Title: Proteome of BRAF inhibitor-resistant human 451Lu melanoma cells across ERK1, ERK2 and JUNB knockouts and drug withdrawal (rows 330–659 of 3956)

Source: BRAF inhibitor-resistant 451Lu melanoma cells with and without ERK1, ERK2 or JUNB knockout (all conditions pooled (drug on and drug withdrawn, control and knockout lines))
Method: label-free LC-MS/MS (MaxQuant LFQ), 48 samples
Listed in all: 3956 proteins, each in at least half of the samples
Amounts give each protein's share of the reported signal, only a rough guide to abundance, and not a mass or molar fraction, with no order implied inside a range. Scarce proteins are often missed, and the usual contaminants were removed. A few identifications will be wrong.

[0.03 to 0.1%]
AARS1
ACADM
ACADVL
ACIN1
ACOT7
ACSF2
ACTR3
AIFM1
AK2
ALDH18A1
ANO5
ANP32A
ARAP1
ARF4
ARHGEF2
ARPC2
ATAD3A
ATL2
ATP5PD
ATP5PF
ATP6V1B2
BCL2L13
BCLAF1
BOP1
BSG
BUB3
CACYBP
CAD
CAPZA2
CAPZB
CCAR2
CCT7
CD44
CDC37
CDC5L
CDV3
CHCHD3
CNP
COPA
COPB1
COPE
CRYZ
CSNK2A1/CSNK2A3
CYFIP1
DARS1
DBI
DBN1
DDB1
DDOST
DDX1
DDX18
DDX24
DDX27
DDX46
DDX6
DHX15
DIS3L2
DNAJC8
DYNLL1
ECHS1
EEA1
EIF3B
EIF3D
EIF3G
EIF3I
EIF3L
EIF4B
EIF4G3
ELOB
ENO2
EPB41
EPB41L2
ESYT1
ETFA
ETFB
EZR
FARSB
FEN1
FKBP1A
FLII
FTSJ3
FUBP1
FUS
FXR1
GARS1
GFM1
GFPT1
GNAI2
GNAS
GNB2
GNG12
GOLGB1
GPI
GSPT1
GSTK1
GTPBP4
H2AZ2/H2AZ1
HARS1
HCFC1
HDAC1
HDGF
HEATR1
HEBP1
HINT1
HK1
HLA-A
HM13
HMGA1
HMGB1/HMGB1P1
HNRNPA0
HNRNPAB
HNRNPDL
HNRNPF
HSD17B10
HSD17B4
HSPA12A
HSPH1
IARS2
IDH2
IGF2R
IMPDH2
IPO7
KARS1
KHDRBS1
KIF5B
KPNA2
L1CAM
LIMA1
LUC7L2
M6PR
MACF1
MACROH2A1
MAP4
MARCKS
MARCKSL1
MCAM
MCM5
MDC1
MDH1
MESD
MYBBP1A
MYDGF
MYL12A/MYL12B/MYL9
MYO1C
MYO1E
NACA
NAMPT
NARS1
NCEH1
NDUFS1
NME1
NOLC1
NOMO3/NOMO2
NOP2
NPEPPS
NSF
NSFL1C
OLA1
P4HA1
PAICS
PCBP2
PCK2
PDXDC1
PEBP1
PES1
PFKP
PGD
PGM1
PITRM1
PNN
PPA1
PPFIA1
PRDX2
PRKAR1A
PRPF19
PRPF6
PSAP
PSMC1
PSMC2
PSMC3
PSMC4
PSMC5
PSMD1
PSMD13
PSMD6
PSME1
PSPC1
PTGES3
PUF60
RAB10
RAB32
RAB5C
RAC1/RAC3
RALY
RANBP2
RANGAP1
RAP1A
RARS1
RBMX
RCC1
RCN3
RHOA
RNH1
RPL13
RPL17
RPL18
RPL19
RPL21
RPL23
RPL23A
RPL27A
RPL30
RPL31
RPL32
RPL4
RPL7A
RPL8
RPL9
RPS11
RPS12
RPS13
RPS14
RPS18
RPS2
RPS20
RPS5
RPS6
RPS9
RRP1B
RSL1D1
SARS1
SCARB2
SDCBP
SDHA
SEC22B
SEC61A1
SEPTIN11
SEPTIN7
SF3A3
SHMT2
SKP1
SLC27A3
SMARCA5
SMC1A
SMC3
SNRNP70
SQSTM1
SRP14
SRPRB
SRRT
SRSF2
SRSF3
SRSF7
SSBP1
SSRP1
SUPT5H
TALDO1
TARDBP
TCOF1
TFAM
TIMM44
TIMM50
TMED10
TMEM63B
TNPO1
TNS1
TOMM40
TOP2A
TP53BP1
TPD52
TPD52L2
TRIM11
TXN
UBA1
UGGT1
USO1
USP7
UTP20
VAPB
VARS1
WDR1
WDR12
XPO1
XRN2
YARS1

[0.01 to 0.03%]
ACLY
ADAR
AGK
ATP1B3
ATP6V1A
CAND1
CBR1
CTPS1
DHRS7
DLST
DYNC1I2
EEF1A2
EIF4H
EMD
FARSA
GSTP1
HACD3
HAT1
HMGN1
LRRFIP1
NCAM1
NDUFA10
NUP50
NUP93
OGDH
PDCD11
PMEL
PPFIBP1
PRPF40A
PSMC6
PYGL
RAB6C
RPS19
SAFB
SCAMP3
SEC61B
SH3BGRL3
SMARCC1
SNRPD2
SON
SPAG9
TECR
UBA2
UBTF
USP5